## Kinases competed by 100 nM ibrutinib in human MV4-11 leukaemia cells

XO44 is a broad kinase probe that covalently labels the ATP-pocket lysine. Pretreating cells with a drug blocks this labelling for the kinases the drug occupies. Here MV4-11 cells received 100 nM of the covalent BTK inhibitor ibrutinib or vehicle before probe labelling, streptavidin enrichment and label-free quantification.

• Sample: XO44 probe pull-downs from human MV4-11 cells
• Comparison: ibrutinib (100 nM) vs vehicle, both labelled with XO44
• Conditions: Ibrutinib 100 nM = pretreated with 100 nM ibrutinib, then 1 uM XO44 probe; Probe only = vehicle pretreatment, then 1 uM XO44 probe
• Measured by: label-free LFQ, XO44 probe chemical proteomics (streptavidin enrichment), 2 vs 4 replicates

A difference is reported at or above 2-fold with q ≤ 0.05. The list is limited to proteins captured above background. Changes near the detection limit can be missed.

Of 192 proteins compared, none was higher and 2 lower in “Ibrutinib 100 nM” than in “Probe only”.

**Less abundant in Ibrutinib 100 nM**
Tyrosine-protein kinase Tec (TEC): 430×, 2/2 agree; Tyrosine-protein kinase BTK (BTK): 76×, 2/2 agree.

BTK and TEC are clearly lost from probe capture. TEC's very large fold change likely reflects labelling falling close to the detection limit, so it indicates near-complete occupancy rather than a precise ratio.